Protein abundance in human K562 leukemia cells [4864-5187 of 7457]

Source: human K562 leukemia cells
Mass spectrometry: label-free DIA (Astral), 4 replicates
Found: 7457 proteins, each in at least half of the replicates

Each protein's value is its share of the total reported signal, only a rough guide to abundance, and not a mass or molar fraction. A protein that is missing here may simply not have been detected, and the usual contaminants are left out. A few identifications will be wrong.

FAM177A1 [Q8N128]: 9.3 ppm; POLG [P54098]: 9.3 ppm; QSER1 [Q2KHR3]: 9.3 ppm; TSEN54 [Q7Z6J9]: 9.3 ppm; FIGNL1 [Q6PIW4]: 9.3 ppm; TP53BP2 [Q13625]: 9.3 ppm; AFTPH [Q6ULP2]: 9.3 ppm; SHOC2 [Q9UQ13]: 9.3 ppm; THADA [Q6YHU6]: 9.3 ppm; GMEB1 [Q9Y692]: 9.2 ppm; PPP3R1 [P63098]: 9.2 ppm; PCGF6 [Q9BYE7]: 9.2 ppm; GK2/GK/GK3 [Q14410]: 9.2 ppm; SLC25A33 [Q9BSK2]: 9.2 ppm; MIS12 [Q9H081]: 9.2 ppm; SERINC1 [Q9NRX5]: 9.2 ppm.
MT-ND5 [P03915]: 9.2 ppm; LMO2 [P25791]: 9.2 ppm; BTRC/FBXW11 [Q9Y297]: 9.2 ppm; CHKA [P35790]: 9.2 ppm; NCKAP1L [P55160]: 9.2 ppm; STARD10 [Q9Y365]: 9.2 ppm; BCORL1 [Q5H9F3]: 9.2 ppm; ASAP1 [Q9ULH1]: 9.2 ppm; CENPQ [Q7L2Z9]: 9.2 ppm; NUDT8 [Q8WV74]: 9.2 ppm; ANO6 [Q4KMQ2]: 9.1 ppm; RAP1GAP [P47736]: 9.1 ppm; ALG13 [Q9NP73]: 9.1 ppm; SIPA1L1 [O43166]: 9.1 ppm; ZNF740 [Q8NDX6]: 9.1 ppm; ATR [Q13535]: 9.1 ppm.
MND1 [Q9BWT6]: 9.1 ppm; SETMAR [Q53H47]: 9.1 ppm; LLGL2 [Q6P1M3]: 9.1 ppm; PTP4A1 [Q93096]: 9.1 ppm; CYP20A1 [Q6UW02]: 9.1 ppm; COG1 [Q8WTW3]: 9.1 ppm; ANAPC16 [Q96DE5]: 9.1 ppm; CDK16 [Q00536]: 9.1 ppm; MLYCD [O95822]: 9.1 ppm; TAX1BP1 [Q86VP1]: 9.1 ppm; MAPDA [Q6DHV7]: 9.1 ppm; LRRC42 [Q9Y546]: 9.1 ppm; INPP1 [P49441]: 9.1 ppm; ANKS1A [Q92625]: 9.1 ppm; EDEM3 [Q9BZQ6]: 9.1 ppm; KIF20B [Q96Q89]: 9.1 ppm.
PKP2 [Q99959]: 9 ppm; APLP2 [Q06481]: 9 ppm; RASA3 [Q14644]: 9 ppm; SLC30A5 [Q8TAD4]: 9 ppm; NDE1 [Q9NXR1]: 9 ppm; DENND10/DENND10P1 [Q8TCE6]: 9 ppm; PDSS1 [Q5T2R2]: 9 ppm; MED27 [Q6P2C8]: 9 ppm; ANKRD16 [Q6P6B7]: 9 ppm; MSRB2 [Q9Y3D2]: 9 ppm; MICU2 [Q8IYU8]: 9 ppm; NHSL3 [Q9P206]: 9 ppm; FMC1 [Q96HJ9]: 9 ppm; POLR3G [O15318]: 9 ppm; ARR3 [P36575]: 9 ppm, seen in 2 of 4; CBFA2T3 [O75081]: 9 ppm.
L3MBTL2 [Q969R5]: 9 ppm; BCKDK [O14874]: 8.9 ppm; LEPROTL1 [O95214]: 8.9 ppm; APOBEC3D [Q96AK3]: 8.9 ppm; PEX5 [P50542]: 8.9 ppm; BECN1 [Q14457]: 8.9 ppm; RALGAPB [Q86X10]: 8.9 ppm; TWSG1 [Q9GZX9]: 8.9 ppm; SELENOH [Q8IZQ5]: 8.9 ppm; MBOAT1 [Q6ZNC8]: 8.9 ppm, seen in 2 of 4; PRKD2 [Q9BZL6]: 8.9 ppm; CRIPT [Q9P021]: 8.9 ppm; HEMK2 [Q9Y5N5]: 8.9 ppm; BORCS6 [Q96GS4]: 8.9 ppm; TRAF7 [Q6Q0C0]: 8.9 ppm, seen in 3 of 4; PPP4R3B [Q5MIZ7]: 8.8 ppm.
ZDHHC5 [Q9C0B5]: 8.8 ppm; DPH6 [Q7L8W6]: 8.8 ppm; ENPP3 [O14638]: 8.8 ppm; ZNF592 [Q92610]: 8.8 ppm; VEZF1 [Q14119]: 8.8 ppm; ATP5MJ [P56378]: 8.8 ppm; ANO10 [Q9NW15]: 8.8 ppm; FBXO5 [Q9UKT4]: 8.8 ppm; DIS3L [Q8TF46]: 8.8 ppm; MGST3 [O14880]: 8.8 ppm; SLC37A4 [O43826]: 8.8 ppm; SMIM13 [P0DJ93]: 8.8 ppm; TIGAR [Q9NQ88]: 8.8 ppm, seen in 2 of 4; FKBP9 [O95302]: 8.8 ppm; POMP [Q9Y244]: 8.8 ppm; BCL7C [Q8WUZ0]: 8.8 ppm.
SLC38A10 [Q9HBR0]: 8.8 ppm; COX18 [Q8N8Q8]: 8.8 ppm; PRXL2B [Q8TBF2]: 8.8 ppm; C3 [P01024]: 8.8 ppm; GTF2A1 [P52655]: 8.8 ppm; RNF220 [Q5VTB9]: 8.8 ppm; NCOA3 [Q9Y6Q9]: 8.8 ppm; REEP3 [Q6NUK4]: 8.7 ppm; POGLUT2 [Q6UW63]: 8.7 ppm; EP400 [Q96L91]: 8.7 ppm; OMA1 [Q96E52]: 8.7 ppm; POLR3H [Q9Y535]: 8.7 ppm; ZNF385A [Q96PM9]: 8.7 ppm; APTX [Q7Z2E3]: 8.7 ppm; POLR2D [O15514]: 8.7 ppm; SIL1 [Q9H173]: 8.7 ppm.
CTSS [P25774]: 8.7 ppm; TEC [P42680]: 8.7 ppm; RPAP2 [Q8IXW5]: 8.7 ppm; PIMREG [Q9BSJ6]: 8.7 ppm; WDR37 [Q9Y2I8]: 8.6 ppm; TRMT13 [Q9NUP7]: 8.6 ppm; LENG8 [Q96PV6]: 8.6 ppm; LRRC8A [Q8IWT6]: 8.6 ppm; VSIR [Q9H7M9]: 8.6 ppm; ERG28 [Q9UKR5]: 8.6 ppm; CDCA3 [Q99618]: 8.6 ppm; PRPF18 [Q99633]: 8.6 ppm; VAMP2 [P63027]: 8.6 ppm; CHCHD7 [Q9BUK0]: 8.6 ppm; PYCARD [Q9ULZ3]: 8.6 ppm; MED25 [Q71SY5]: 8.6 ppm.
SDR39U1 [Q9NRG7]: 8.6 ppm; ANKRD50 [Q9ULJ7]: 8.6 ppm; COMMD7 [Q86VX2]: 8.6 ppm; SMYD2 [Q9NRG4]: 8.6 ppm; HERC2 [O95714]: 8.6 ppm; ACTR8 [Q9H981]: 8.5 ppm; FAM91A1 [Q658Y4]: 8.5 ppm; MRM2 [Q9UI43]: 8.5 ppm; HOMER1 [Q86YM7]: 8.5 ppm; RBFOX2 [O43251]: 8.5 ppm; CXXC1 [Q9P0U4]: 8.5 ppm; DENND4C [Q5VZ89]: 8.5 ppm; KIF3A [Q9Y496]: 8.5 ppm; MT-CYB [P00156]: 8.5 ppm; RETSAT [Q6NUM9]: 8.5 ppm; INPP5B [P32019]: 8.5 ppm.
RABGEF1 [Q9UJ41]: 8.5 ppm; IFT80/TRIM59 [Q9P2H3]: 8.5 ppm; PIP4K2B [P78356]: 8.5 ppm; SNAPIN [O95295]: 8.5 ppm; TADA3 [O75528]: 8.5 ppm; DHX40 [Q8IX18]: 8.5 ppm; TGOLN2 [O43493]: 8.5 ppm; KMT5A [Q9NQR1]: 8.5 ppm; RAB3IL1 [Q8TBN0]: 8.5 ppm; TEFM [Q96QE5]: 8.4 ppm; PARS2 [Q7L3T8]: 8.4 ppm; PARL [Q9H300]: 8.4 ppm; HEATR5B [Q9P2D3]: 8.4 ppm; IFRD1 [O00458]: 8.4 ppm; C3orf33 [Q6P1S2]: 8.4 ppm; DBNL [Q9UJU6]: 8.4 ppm.
LIN9 [Q5TKA1]: 8.4 ppm; NRBF2 [Q96F24]: 8.4 ppm; SNX33 [Q8WV41]: 8.4 ppm; SETD1A [O15047]: 8.4 ppm; PPFIA3 [O75145]: 8.4 ppm; FOXP1 [Q9H334]: 8.4 ppm; DEGS1 [O15121]: 8.4 ppm; PHF23 [Q9BUL5]: 8.4 ppm; TMEM63A [O94886]: 8.4 ppm; TMEM68 [Q96MH6]: 8.4 ppm; SOS1 [Q07889]: 8.4 ppm; UBE2J1 [Q9Y385]: 8.4 ppm; POFUT2 [Q9Y2G5]: 8.4 ppm; RNF25 [Q96BH1]: 8.3 ppm; RAPGEF6 [Q8TEU7]: 8.3 ppm; KMT2B [Q9UMN6]: 8.3 ppm.
NEDD1 [Q8NHV4]: 8.3 ppm; HOXB4 [P17483]: 8.3 ppm; CUX2 [O14529]: 8.3 ppm, seen in 3 of 4; MMS22L [Q6ZRQ5]: 8.3 ppm; MTIF3 [Q9H2K0]: 8.3 ppm; REL [Q04864]: 8.3 ppm; NEK7 [Q8TDX7]: 8.3 ppm; TPST2 [O60704]: 8.3 ppm; KLHL36 [Q8N4N3]: 8.3 ppm; MTMR6 [Q9Y217]: 8.3 ppm; ATG4B [Q9Y4P1]: 8.3 ppm; CDC37L1 [Q7L3B6]: 8.3 ppm; PRSS21 [Q9Y6M0]: 8.2 ppm; PFKFB4 [Q16877]: 8.2 ppm; INTS2 [Q9H0H0]: 8.2 ppm; MBLAC2 [Q68D91]: 8.2 ppm.
PRKCQ [Q04759]: 8.2 ppm; TTL [Q8NG68]: 8.2 ppm; ICA1 [Q05084]: 8.2 ppm; NTHL1 [P78549]: 8.2 ppm; TGFBR1 [P36897]: 8.2 ppm; PJA2 [O43164]: 8.1 ppm; MAGEB4 [O15481]: 8.1 ppm; CYB5R4 [Q7L1T6]: 8.1 ppm; LCMT2 [O60294]: 8.1 ppm; MAN2A1 [Q16706]: 8.1 ppm; MKNK1 [Q9BUB5]: 8.1 ppm; ATG101 [Q9BSB4]: 8.1 ppm; SURF1 [Q15526]: 8.1 ppm; IRS2 [Q9Y4H2]: 8.1 ppm; CDS2 [O95674]: 8.1 ppm; ERC1 [Q8IUD2]: 8.1 ppm.
STARD7 [Q9NQZ5]: 8.1 ppm; LRIF1 [Q5T3J3]: 8.1 ppm; DUSP9 [Q99956]: 8.1 ppm; CD46 [P15529]: 8.1 ppm; CAMLG [P49069]: 8.1 ppm; UBN2 [Q6ZU65]: 8 ppm; USP32 [Q8NFA0]: 8 ppm; ATF7 [P17544]: 8 ppm; KDM3A [Q9Y4C1]: 8 ppm; TRMT61B [Q9BVS5]: 8 ppm; APAF1 [O14727]: 8 ppm; ELAPOR2 [A8MWY0]: 8 ppm; DNLZ [Q5SXM8]: 8 ppm; FUNDC1 [Q8IVP5]: 8 ppm; RABIF [P47224]: 8 ppm; ARID4A [P29374]: 8 ppm.
GATA2 [P23769]: 8 ppm; SMARCAL1 [Q9NZC9]: 8 ppm; MAP7D3 [Q8IWC1]: 8 ppm, seen in 2 of 4; DESI1 [Q6ICB0]: 8 ppm; BACH1 [O14867]: 8 ppm; TIMP1 [P01033]: 8 ppm; CWC25 [Q9NXE8]: 8 ppm; EEIG2 [Q5T8I3]: 8 ppm; APOBEC3G [Q9HC16]: 8 ppm; SPECC1L [Q69YQ0]: 8 ppm; IP6K1 [Q92551]: 8 ppm; PIK3C2A [O00443]: 8 ppm; PPP2R2C [Q9Y2T4]: 8 ppm, seen in 2 of 4; ACTMAP [Q5BKX5]: 7.9 ppm; ATPAF2 [Q8N5M1]: 7.9 ppm; PARP4 [Q9UKK3]: 7.9 ppm.
LATS1 [O95835]: 7.9 ppm; WDR24 [Q96S15]: 7.9 ppm; CIC [Q96RK0]: 7.9 ppm; CUEDC2 [Q9H467]: 7.9 ppm; TMTC3 [Q6ZXV5]: 7.9 ppm; PDK1 [Q15118]: 7.9 ppm; NFATC2IP [Q8NCF5]: 7.9 ppm; KDM1B [Q8NB78]: 7.9 ppm; WDR48 [Q8TAF3]: 7.9 ppm; KCTD3 [Q9Y597]: 7.9 ppm; RIPK2 [O43353]: 7.9 ppm; RERE [Q9P2R6]: 7.9 ppm; SH2D2A [Q9NP31]: 7.9 ppm; MPRIP [Q6WCQ1]: 7.9 ppm; IQSEC2 [Q5JU85]: 7.9 ppm; KIF13A [Q9H1H9]: 7.8 ppm.
SLC52A2 [Q9HAB3]: 7.8 ppm; CDC42BPB [Q9Y5S2]: 7.8 ppm; KLHL11 [Q9NVR0]: 7.8 ppm; FAM234A [Q9H0X4]: 7.8 ppm; CWF19L2 [Q2TBE0]: 7.8 ppm; RBP5 [P82980]: 7.8 ppm; MAP2K3 [P46734]: 7.8 ppm; TNFRSF10A [O00220]: 7.8 ppm; L1CAM [P32004]: 7.8 ppm, seen in 3 of 4; CNPY4 [Q8N129]: 7.8 ppm; SLC26A6 [Q9BXS9]: 7.8 ppm; RILPL1 [Q5EBL4]: 7.7 ppm; RABGAP1 [Q9Y3P9]: 7.7 ppm; MBNL2 [Q5VZF2]: 7.7 ppm, seen in 3 of 4; ORC1 [Q13415]: 7.7 ppm; ANKLE2 [Q86XL3]: 7.7 ppm.
MCM10 [Q7L590]: 7.7 ppm; PSRC1 [Q6PGN9]: 7.7 ppm; NEDD4L [Q96PU5]: 7.7 ppm; NAA40 [Q86UY6]: 7.7 ppm; PRSS8 [Q16651]: 7.7 ppm; MTRES1 [Q9P0P8]: 7.7 ppm; UGGT2 [Q9NYU1]: 7.7 ppm; SORBS1 [Q9BX66]: 7.7 ppm; TOR2A [Q5JU69]: 7.6 ppm; SLC5A6 [Q9Y289]: 7.6 ppm; UNC5B [Q8IZJ1]: 7.6 ppm; RAD51C [O43502]: 7.6 ppm; IKBKB [O14920]: 7.6 ppm; SULT1A3/SULT1A4 [P0DMM9]: 7.6 ppm; MTMR14 [Q8NCE2]: 7.6 ppm; KMT2A [Q03164]: 7.6 ppm.
GDAP2 [Q9NXN4]: 7.6 ppm; SIRT3 [Q9NTG7]: 7.6 ppm; COMMD10 [Q9Y6G5]: 7.6 ppm; COQ3 [Q9NZJ6]: 7.6 ppm; FYCO1 [Q9BQS8]: 7.6 ppm; TMEM135 [Q86UB9]: 7.6 ppm, seen in 2 of 4; B4GALNT1 [Q00973]: 7.6 ppm; MAP4K2 [Q12851]: 7.6 ppm; FNDC3A [Q9Y2H6]: 7.6 ppm; ALAD [P13716]: 7.6 ppm; ZNF579 [Q8NAF0]: 7.6 ppm; HSCB [Q8IWL3]: 7.6 ppm; SMG5 [Q9UPR3]: 7.5 ppm; WDR47 [O94967]: 7.5 ppm; HNMT [P50135]: 7.5 ppm; KDM2B [Q8NHM5]: 7.5 ppm.
NFATC3 [Q12968]: 7.5 ppm; MBOAT2 [Q6ZWT7]: 7.5 ppm; AKNA [Q7Z591]: 7.5 ppm; SFXN2 [Q96NB2]: 7.5 ppm; LHPP [Q9H008]: 7.5 ppm; XPNPEP3 [Q9NQH7]: 7.5 ppm; INPP5K [Q9BT40]: 7.5 ppm; ZNHIT6 [Q9NWK9]: 7.5 ppm; SNX17 [Q15036]: 7.5 ppm; SMG7 [Q92540]: 7.5 ppm; YIPF2 [Q9BWQ6]: 7.5 ppm, seen in 3 of 4; CHRAC1 [Q9NRG0]: 7.5 ppm; RFX5 [P48382]: 7.5 ppm; RAD9A [Q99638]: 7.5 ppm; C15orf39 [Q6ZRI6]: 7.5 ppm; ZEB2 [O60315]: 7.5 ppm.
PISD [Q9UG56]: 7.5 ppm; PBX2 [P40425]: 7.5 ppm; CYB5R2 [Q6BCY4]: 7.5 ppm; HUS1 [O60921]: 7.4 ppm.